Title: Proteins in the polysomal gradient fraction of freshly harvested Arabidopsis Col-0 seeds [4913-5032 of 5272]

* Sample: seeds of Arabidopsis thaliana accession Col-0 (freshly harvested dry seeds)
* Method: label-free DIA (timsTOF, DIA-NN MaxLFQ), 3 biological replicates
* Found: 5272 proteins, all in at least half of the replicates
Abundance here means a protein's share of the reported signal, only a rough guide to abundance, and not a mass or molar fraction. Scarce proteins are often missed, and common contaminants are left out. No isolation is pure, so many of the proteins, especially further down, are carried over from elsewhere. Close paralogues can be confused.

gene	protein	abundance (ppm)	seen in	usual location
NLP2	Deaminated glutathione amidase, chloroplastic/cytosolic	5.1	3/3	plastid and chloroplast
MJJ3.11	At5g05710	5.1	2/3	
TBL35	Protein trichome birefringence-like 35	5.1	2/3	membrane
TON1A	Protein TONNEAU 1a	5.1	2/3	cytoplasm and cytoskeleton
EAF1B/EAF1A	Chromatin modification-related protein EAF1 B	5.1	3/3	nucleus
At3g12640	RNA binding (RRM/RBD/RNP motifs) family protein	5	3/3	
At5g59410	At5g59410	5	2/3	
At1g53345	DHHA1 domain protein	5	2/3	
At2g32000	DNA topoisomerase 3-beta	5	2/3	
At2g28450	Zinc finger CCCH domain-containing protein 24	5	2/3	
SAB	Protein SABRE	5	3/3	secreted and Golgi
NFXL2	NF-X1-type zinc finger protein NFXL2	5	2/3	nucleus and membrane
MNF13.19	Transmembrane protein	5	2/3	
CYTC-1/CYTC-2	Cytochrome c-1	5	3/3	mitochondrion
MED14	Mediator of RNA polymerase II transcription subunit 14	5	3/3	nucleus
MIO24.2	At5g51840	5	2/3	
DL3860C	Adenylyl cyclase	5	2/3	
PRMT11	Protein arginine N-methyltransferase 1.1	4.9	2/3	nucleus and cytoplasm
TIM23-1	Mitochondrial import inner membrane translocase subunit TIM23-1	4.9	2/3	mitochondrion
GLXI-LIKE	At2g32090/F22D22.16	4.9	2/3	
BLI	Protein BLISTER	4.9	3/3	nucleus and cytoplasm
ABCA1	ABC transporter A family member 1	4.9	2/3	membrane
CAMTA3	Calmodulin-binding transcription activator 3	4.9	2/3	nucleus
E2FB	Transcription factor E2FB	4.9	2/3	cytoplasm and nucleus
At3g16230	Eukaryotic LigT	4.9	3/3	
OVA1	Methionine--tRNA ligase, chloroplastic/mitochondrial	4.9	2/3	plastid and chloroplast
UBP23	Ubiquitin carboxyl-terminal hydrolase 23	4.9	2/3	
GAUT3	Probable galacturonosyltransferase 3	4.9	3/3	Golgi
UDP-GALT1/GONST5	UDP-galactose transporter 1	4.8	2/3	membrane
FPGS2	Folylpolyglutamate synthase	4.8	2/3	mitochondrion
At1g28140	F3H9.20 protein	4.8	3/3	
UBC27	Ubiquitin-conjugating enzyme E2 27	4.8	2/3	
PTAC17	At1g80480	4.8	2/3	
At2g21860	At2g21860/F7D8.18	4.8	2/3	
GALAK	Galacturonokinase	4.8	3/3	
PER34	Peroxidase 34	4.8	2/3	secreted and vacuole
FKBP20-1	Peptidyl-prolyl cis-trans isomerase FKBP20-1	4.8	2/3	
GTG1	GPCR-type G protein 1	4.8	2/3	cell membrane and Golgi
DAO1	2-oxoglutarate-dependent dioxygenase DAO	4.8	2/3	
At3g11960	Cleavage and polyadenylation specificity factor (CPSF) A subunit protein	4.8	3/3	
ADA2B	Transcriptional adapter ADA2b	4.8	3/3	nucleus
EX2	Protein EXECUTER 2, chloroplastic	4.8	3/3	plastid and chloroplast
At5g55860	WEB family protein At5g55860	4.8	3/3	
At4g28400/PPC3-1.2	Probable protein phosphatase 2C 58	4.8	2/3	
HULK3	Protein HUA2-LIKE 3	4.8	2/3	nucleus
PCN	WD repeat-containing protein PCN	4.8	2/3	nucleus
CFM4	At4g39040	4.8	2/3	
UBC13	Ubiquitin-conjugating enzyme E2 13	4.7	2/3	
At3g04760	Pentatricopeptide repeat-containing protein At3g04760, chloroplastic	4.7	2/3	plastid and chloroplast
RH18	DEAD-box ATP-dependent RNA helicase 18	4.7	2/3	
DHDPS2	4-hydroxy-tetrahydrodipicolinate synthase 2, chloroplastic	4.7	2/3	plastid and chloroplast
CYP96A11	Cytochrome P450, family 96, subfamily A, polypeptide 11	4.7	2/3	
RPL28	Large ribosomal subunit protein bL28c	4.7	2/3	plastid and chloroplast
UBP24	Ubiquitin carboxyl-terminal hydrolase 24	4.7	3/3	
SOT11	Cytosolic sulfotransferase 11	4.7	2/3	cytoplasm
At1g17450	B-block binding subunit of TFIIIC	4.7	2/3	
At1g35660	Erythroid differentiation factor-like protein	4.7	2/3	
TRM82	tRNA (guanine-N(7)-)-methyltransferase non-catalytic subunit	4.7	3/3	
SKI3	Tetratricopeptide repeat protein SKI3	4.7	2/3	cytoplasm
At5g47430	E3 ubiquitin ligase PQT3-like	4.6	2/3	nucleus
At2g26210	Ankyrin repeat family protein	4.6	3/3	
At3g51130	PHAF1 protein At3g51130	4.6	2/3	
ATG2	Autophagy-related protein 2	4.6	3/3	preautophagosomal structure membrane and endoplasmic reticulum
KCS5	3-ketoacyl-CoA synthase 5	4.6	2/3	membrane
At1g06650	1-aminocyclopropane-1-carboxylate oxidase homolog 3	4.6	2/3	
TRZ3	tRNase Z TRZ3, mitochondrial	4.6	3/3	mitochondrion and nucleus
MEMB12	Membrin-12	4.6	3/3	Golgi
DHS	Deoxyhypusine synthase	4.6	2/3	
At5g58730	Inositol 3-kinase	4.6	2/3	
OVA2	Isoleucine--tRNA ligase, chloroplastic/mitochondrial	4.6	2/3	plastid and chloroplast
MAA3	Probable helicase MAGATAMA 3	4.6	2/3	nucleus
SR	Serine racemase	4.6	2/3	
MTG10.16	Post-GPI attachment to proteins factor 3	4.6	2/3	
CPK32	Calcium-dependent protein kinase 32	4.6	2/3	nucleus and membrane
PFK6	ATP-dependent 6-phosphofructokinase 6	4.5	2/3	cytoplasm
B'ZETA	Serine/threonine protein phosphatase 2A 59 kDa regulatory subunit B' zeta isoform	4.5	3/3	cytoplasm and cytosol
ETR1	Ethylene receptor 1	4.5	2/3	endoplasmic reticulum
LHCB4.2	Chlorophyll a-b binding protein CP29.2, chloroplastic	4.5	2/3	plastid and chloroplast
THE1	Receptor-like protein kinase THESEUS 1	4.5	2/3	cell membrane
RIBA1	Bifunctional riboflavin biosynthesis protein RIBA 1, chloroplastic	4.5	2/3	plastid and chloroplast
At1g48660	Auxin-responsive GH3 family protein	4.5	2/3	
CTU2	Cytoplasmic tRNA 2-thiolation protein 2	4.5	2/3	cytoplasm
NFS2	Cysteine desulfurase 1, chloroplastic	4.5	2/3	plastid and chloroplast
SEC	Probable UDP-N-acetylglucosamine--peptide N-acetylglucosaminyltransferase SEC	4.5	2/3	
T16L24.180	2-(3-amino-3-carboxypropyl)histidine synthase subunit 2	4.5	2/3	
PSB28	Photosystem II reaction center PSB28 protein, chloroplastic	4.5	2/3	plastid and chloroplast
ALMT9	Aluminum-activated malate transporter 9	4.5	3/3	vacuole
At3g24670	Probable pectate lyase 10	4.4	2/3	
RUS3	Protein root UVB sensitive 3	4.4	2/3	membrane
CWC16B	Splicing factor YJU2	4.4	2/3	
POLA2	DNA polymerase alpha subunit B	4.4	2/3	
ENY	Zinc finger protein ENHYDROUS	4.4	2/3	nucleus
NOP2B	26S rRNA (cytosine-C(5))-methyltransferase NOP2B	4.4	2/3	nucleus and nucleolus
UGT78D2	Flavonol 3-O-glucosyltransferase	4.4	3/3	
TOP1B	DNA topoisomerase 1 beta	4.4	2/3	nucleus
At5g16940	Carbon-sulfur lyase	4.3	2/3	
GSTU27	Glutathione S-transferase U27	4.3	2/3	cytoplasm and cytosol
UROS	Uroporphyrinogen-III synthase, chloroplastic	4.3	2/3	plastid and chloroplast
AERO1	Endoplasmic reticulum oxidoreductin-1	4.3	2/3	endoplasmic reticulum
At5g03430		4.3	2/3	
At3g58760	Integrin-linked protein kinase family	4.3	2/3	
At1g58025	DNA-binding bromodomain-containing protein	4.3	2/3	
ZHD5	Zinc-finger homeodomain protein 5	4.3	2/3	nucleus
PLDGAMMA1	Phospholipase D gamma 1	4.3	2/3	cytoplasm and membrane
TRM9	tRNA (carboxymethyluridine(34)-5-O)-methyltransferase	4.3	3/3	
MBB18.15	Proline-rich spliceosome-associated (PSP) family protein / zinc knuckle (CCHC-type) family protein	4.3	2/3	
OEP6	At3g63160	4.3	2/3	
MTPC4	Metal tolerance protein C4	4.3	3/3	vacuole
RBM25	RNA-binding motif protein 25	4.3	3/3	nucleus
At5g56450	Probable ADP,ATP carrier protein At5g56450	4.2	2/3	membrane
ERF113	Ethylene-responsive transcription factor ERF113	4.2	2/3	nucleus
At3g03230	Alpha/beta-Hydrolases superfamily protein	4.2	2/3	
GRIP	Protein GRIP	4.2	3/3	Golgi
At1g75210	Cytosolic IMP-GMP specific 5-nucleotidase, putative	4.2	2/3	
RWA2	Protein REDUCED WALL ACETYLATION 2	4.2	2/3	Golgi and endoplasmic reticulum
CDC27B	Cell division cycle protein 27 homolog B	4.2	2/3	nucleus
EREX	PX domain-containing protein EREX	4.2	2/3	cytoplasm and cytosol
MYC6.6	RING-type E3 ubiquitin transferase	4.2	2/3	
RH5	DEAD-box ATP-dependent RNA helicase 5	4.2	2/3	nucleus and nucleolus
ACR5	ACT domain-containing protein ACR5	4.2	3/3	